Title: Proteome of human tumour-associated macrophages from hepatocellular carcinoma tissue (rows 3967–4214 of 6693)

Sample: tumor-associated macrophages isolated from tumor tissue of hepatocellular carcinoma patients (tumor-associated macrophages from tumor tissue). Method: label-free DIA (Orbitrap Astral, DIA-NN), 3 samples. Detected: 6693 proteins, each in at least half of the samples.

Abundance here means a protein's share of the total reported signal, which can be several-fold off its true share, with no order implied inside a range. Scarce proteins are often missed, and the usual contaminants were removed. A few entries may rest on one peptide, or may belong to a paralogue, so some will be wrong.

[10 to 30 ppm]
gene	name
ABCB8	Mitochondrial potassium channel ATP-binding subunit
ABHD14A-ACY1	N-acyl-aliphatic-L-amino acid amidohydrolase
ABI2	Abl interactor 2
ACSF2	Medium-chain acyl-CoA ligase ACSF2, mitochondrial
ACSS1	Acetyl-coenzyme A synthetase 2-like, mitochondrial
ADAM10	Disintegrin and metalloproteinase domain-containing protein 10
AHNAK2	Protein AHNAK2
ALAD	Delta-aminolevulinic acid dehydratase
ANAPC1	Anaphase-promoting complex subunit 1
ANAPC10	Anaphase-promoting complex subunit 10
ANKRD44	Serine/threonine-protein phosphatase 6 regulatory ankyrin repeat subunit B
ANO6	Anoctamin-6
APOM	Apolipoprotein M
ARB2A	Cotranscriptional regulator ARB2A
ARFGEF1	Brefeldin A-inhibited guanine nucleotide-exchange protein 1
ARL6IP1	ADP-ribosylation factor-like protein 6-interacting protein 1
ARLN	Sarcoplasmic/endoplasmic reticulum calcium ATPase regulator ARLN
ASDURF	ASNSD1 upstream open reading frame protein
ATG3	Ubiquitin-like-conjugating enzyme ATG3
ATG9A	Autophagy-related protein 9A
ATP13A3	Polyamine-transporting ATPase 13A3
ATP2B3	Plasma membrane calcium-transporting ATPase 3
ATP2B4	Plasma membrane calcium-transporting ATPase 4
ATRX	Transcriptional regulator ATRX
AUP1	Lipid droplet-regulating VLDL assembly factor AUP1
B4GALT5	Beta-1,4-galactosyltransferase 5
BABAM1	BRISC and BRCA1-A complex member 1
BAG1	BAG family molecular chaperone regulator 1
BAG5	BAG family molecular chaperone regulator 5
BMP1	Bone morphogenetic protein 1
BTAF1	TATA-binding protein-associated factor 172
CAD	Multifunctional protein CAD
CALCOCO1	Calcium-binding and coiled-coil domain-containing protein 1
CALCOCO2	Calcium-binding and coiled-coil domain-containing protein 2
CARD9	Caspase recruitment domain-containing protein 9
CASP3	Caspase-3
CASS4	Cas scaffolding protein family member 4
CCDC127	Coiled-coil domain-containing protein 127
CCDC137	Coiled-coil domain-containing protein 137
CD82	CD82 antigen
CDK11A	Cyclin dependent kinase 11A
CDK4	Cyclin-dependent kinase 4
CDYL	Chromodomain Y-like protein
CEBPD	CCAAT/enhancer-binding protein delta
CEP85	Centrosomal protein of 85 kDa
CHD2	Chromodomain-helicase-DNA-binding protein 2
CHSY3	Chondroitin sulfate synthase 3
CIB1	Calcium and integrin-binding protein 1
CMC4	Cx9C motif-containing protein 4
CNOT3	CCR4-NOT transcription complex subunit 3
COMMD4	COMM domain-containing protein 4
COMMD9	COMM domain-containing protein 9
COMP	Cartilage oligomeric matrix protein
CPD	Carboxypeptidase D
CRK	Adapter molecule crk
CTTNBP2NL	CTTNBP2 N-terminal-like protein
CWC27	Spliceosome-associated protein CWC27 homolog
DCAF13	DDB1- and CUL4-associated factor 13
DHX16	Pre-mRNA-splicing factor ATP-dependent RNA helicase DHX16
DNAH6	Dynein axonemal heavy chain 6
DNAJB12	DnaJ homolog subfamily B member 12
DNAJB4	DnaJ homolog subfamily B member 4
DPYD	Dihydropyrimidine dehydrogenase [NADP(+)]
DUSP12	Dual specificity protein phosphatase 12
EIF2B3	Translation initiation factor eIF2B subunit gamma
ELF1	ETS-related transcription factor Elf-1
EPS8	Epidermal growth factor receptor kinase substrate 8
FAM210A	Protein FAM210A
FAM98A	Family with sequence similarity 98 member A
FAR2	Fatty acyl-CoA reductase 2
FDX2	Ferredoxin-2, mitochondrial
FKBP7	Peptidyl-prolyl cis-trans isomerase FKBP7
FMNL2	Formin-like protein 2
FNTA	Protein farnesyltransferase/geranylgeranyltransferase type-1 subunit alpha
FOSL1	Fos-related antigen 1
FRRS1	Ferric-chelate reductase 1
FTO	Alpha-ketoglutarate-dependent dioxygenase FTO
GAPVD1	GTPase-activating protein and VPS9 domain-containing protein 1
GBE1	1,4-alpha-glucan-branching enzyme
GBF1	Golgi-specific brefeldin A-resistance guanine nucleotide exchange factor 1
GCC2	GRIP and coiled-coil domain containing 2
GDE1	Glycerophosphodiester phosphodiesterase 1
GIPC1	PDZ domain-containing protein GIPC1
GLE1	mRNA export factor GLE1
GMPPB	Mannose-1-phosphate guanylyltransferase catalytic subunit beta
GNB4	Guanine nucleotide-binding protein subunit beta-4
GNG7	Guanine nucleotide-binding protein G(I)/G(S)/G(O) subunit gamma-7
GNPAT	Dihydroxyacetone phosphate acyltransferase
GOLGA5	Golgin subfamily A member 5
GOLIM4	Golgi integral membrane protein 4
GOLM2	Protein GOLM2
GOLT1B	Vesicle transport protein GOT1B
GUF1	Translation factor GUF1, mitochondrial
H2BC12	Histone H2B type 1-K
HAUS1	HAUS augmin-like complex subunit 1
HAVCR2	Hepatitis A virus cellular receptor 2
HIVEP3	Transcription factor HIVEP3
HOMER1	Homer protein homolog 1
HP	Haptoglobin
HSF1	Heat shock factor protein 1
HSP90AA4P	Putative heat shock protein HSP 90-alpha A4
HSPA14	Heat shock 70 kDa protein 14
HSPB7	Heat shock protein beta-7
I3L521	RRM domain-containing protein
IAH1	Isoamyl acetate-hydrolyzing esterase 1 homolog
IGLV3-22	Immunoglobulin lambda variable 3-22
ILVBL	2-hydroxyacyl-CoA lyase 2
INO80E	INO80 complex subunit E
INTS10	Integrator complex subunit 10
INTS5	Integrator complex subunit 5
INTS7	Integrator complex subunit 7
IPO5	Importin-5
ITSN2	Intersectin-2
KDM4A	Lysine-specific demethylase 4A
KIAA1191	Putative monooxygenase p33MONOX
KIAA1755	Uncharacterized protein KIAA1755
KIF28P	Kinesin-like protein KIF28P
KIF2C	Kinesin-like protein KIF2C
KRAS	GTPase KRas
L2HGDH	L-2-hydroxyglutarate dehydrogenase, mitochondrial
LBP	Lipopolysaccharide-binding protein
LIN7C	Protein lin-7 homolog C
LMAN2L	VIP36-like protein
LSG1	Large subunit GTPase 1 homolog
LSM14A	Protein LSM14 homolog A
LZIC	Protein LZIC
MACROH2A2	Core histone macro-H2A.2
MAPKAPK5	MAP kinase-activated protein kinase 5
MAVS	Mitochondrial antiviral-signaling protein
MAX	Protein max
MCRIP1	HCG1818442, isoform CRA_a
MED24	Mediator of RNA polymerase II transcription subunit 24
MED29	Mediator of RNA polymerase II transcription subunit 29
MED4	Mediator of RNA polymerase II transcription subunit 4
MEF2C	Myocyte-specific enhancer factor 2C
METTL17	Ribosome assembly protein METTL17, mitochondrial
MGST3	Glutathione S-transferase 3, mitochondrial
MIA3	Transport and Golgi organization protein 1 homolog
MICU1	Calcium uptake protein 1, mitochondrial
MMAA	Methylmalonic aciduria type A protein, mitochondrial
MOB1B	MOB kinase activator 1B
MOSPD2	Motile sperm domain-containing protein 2
MSH2	DNA mismatch repair protein Msh2
MSMO1	Methylsterol monooxygenase 1
MSTO1	Protein misato homolog 1
MTA1	Metastasis-associated protein MTA1
MTFMT	Methionyl-tRNA formyltransferase, mitochondrial
MTRF1L	Peptide chain release factor 1-like, mitochondrial
NAA15	N-alpha-acetyltransferase 15, NatA auxiliary subunit
NARF	Nuclear prelamin A recognition factor
NCEH1	Neutral cholesterol ester hydrolase 1
NCOA3	Nuclear receptor coactivator 3
NDE1	Nuclear distribution protein nudE homolog 1
NHLRC2	NHL repeat-containing protein 2
NOMO1	BOS complex subunit NOMO1
NUDCD2	NudC domain-containing protein 2
NUMBL	NUMB like endocytic adaptor protein
NUP188	Nucleoporin NUP188
OGA	Protein O-GlcNAcase
OPN1SW	Short-wave-sensitive opsin 1
OR8G5	Olfactory receptor 8G5
PALM2AKAP2	PALM2-AKAP2 fusion protein
PAM	Peptidyl-glycine alpha-amidating monooxygenase
PAPSS2	Bifunctional 3'-phosphoadenosine 5'-phosphosulfate synthase 2
PDK1	[Pyruvate dehydrogenase (acetyl-transferring)] kinase isozyme 1, mitochondrial
PDS5B	Sister chromatid cohesion protein PDS5 homolog B
PDXDC1	Pyridoxal-dependent decarboxylase domain-containing protein 1
PIK3C3	Phosphatidylinositol 3-kinase catalytic subunit type 3
PIK3R1	Phosphatidylinositol 3-kinase regulatory subunit alpha
PIPOX	Peroxisomal sarcosine oxidase
PITPNB	Phosphatidylinositol transfer protein beta isoform
PMVK	Phosphomevalonate kinase
PPP4R3A	Serine/threonine-protein phosphatase 4 regulatory subunit 3A
PRELID3B	PRELI domain containing protein 3B
PRG4	Proteoglycan 4
PRKACA	cAMP-dependent protein kinase catalytic subunit alpha
PRKCD	Protein kinase C delta type
PSMD5	26S proteasome non-ATPase regulatory subunit 5
PTK2B	Protein-tyrosine kinase 2-beta
PUS3	tRNA pseudouridine(38/39) synthase
PVR	Poliovirus receptor
QSOX2	Sulfhydryl oxidase 2
RABGAP1L	RAB GTPase activating protein 1 like
RALA	Ras-related protein Ral-A
RB1	Retinoblastoma-associated protein
RGPD3	RanBP2-like and GRIP domain-containing protein 3
RIPK1	Receptor-interacting serine/threonine-protein kinase 1
RLF	Zinc finger protein Rlf
RMDN2	Regulator of microtubule dynamics protein 2
RNF126	E3 ubiquitin-protein ligase RNF126
RNGTT	mRNA-capping enzyme
RPP38	Ribonuclease P protein subunit p38
RUNX3	Runt-related transcription factor 3
SAP130	Sin3A associated protein 130
SDAD1	Protein SDA1 homolog
SDHD	Succinate dehydrogenase [ubiquinone] cytochrome b small subunit, mitochondrial
SERPINI1	Neuroserpin
SFXN2	Sideroflexin-2
SHC1	SHC-transforming protein 1
SIAE	Sialate O-acetylesterase
SIRPA	Tyrosine-protein phosphatase non-receptor type substrate 1
SLC1A5	Neutral amino acid transporter B(0)
SLC9A1	Sodium/hydrogen exchanger 1
SRP68	Signal recognition particle subunit SRP68
STAM2	Signal transducing adapter molecule 2
STARD3	StAR-related lipid transfer protein 3
STK25	Serine/threonine-protein kinase 25
STRIP1	Striatin-interacting protein 1
SURF1	Surfeit locus protein 1
TAF7	Transcription initiation factor TFIID subunit 7
TAF9	Transcription initiation factor TFIID subunit 9
TAMM41	Phosphatidate cytidylyltransferase, mitochondrial
TBC1D13	TBC1 domain family member 13
TEFM	Transcription elongation factor, mitochondrial
TEX2	Testis-expressed protein 2
THADA	tRNA (32-2'-O)-methyltransferase regulator THADA
TLE4	Transducin-like enhancer protein 4
TMEM209	Transmembrane protein 209
TMX2	Thioredoxin-related transmembrane protein 2
TOR1B	Torsin-1B
TPST2	Protein-tyrosine sulfotransferase 2
TRIM24	Transcription intermediary factor 1-alpha
TRIP6	Thyroid receptor-interacting protein 6
TRPV2	Transient receptor potential cation channel subfamily V member 2
TSNAX	Translin-associated protein X
TTLL7	Tubulin polyglutamylase TTLL7
TUBB4A	Tubulin beta-4A chain
TUSC3	Tumor suppressor candidate 3
UAP1	UDP-N-acetylhexosamine pyrophosphorylase
UBE3A	Ubiquitin-protein ligase E3A
UBE3C	Ubiquitin-protein ligase E3C
UBR5	E3 ubiquitin-protein ligase UBR5
VCPIP1	Deubiquitinating protein VCPIP1
VPS16	Vacuolar protein sorting-associated protein 16 homolog
VPS39	Vam6/Vps39-like protein
VSIR	V-type immunoglobulin domain-containing suppressor of T-cell activation
WAC	WW domain containing adaptor with coiled-coil
WASHC2A	WASH complex subunit 2A
WDR38	WD repeat-containing protein 38
WIPI2	WD repeat domain phosphoinositide-interacting protein 2
YIF1B	Protein YIF1B
YIPF3	Protein YIPF3
ZFP36L1	mRNA decay activator protein ZFP36
ZHX1	Zinc fingers and homeoboxes protein 1
ZMYM4	Zinc finger MYM-type protein 4
ZNF597	Zinc finger protein 597
ZNF706	Zinc finger protein 706
ZNF800	Zinc finger protein 800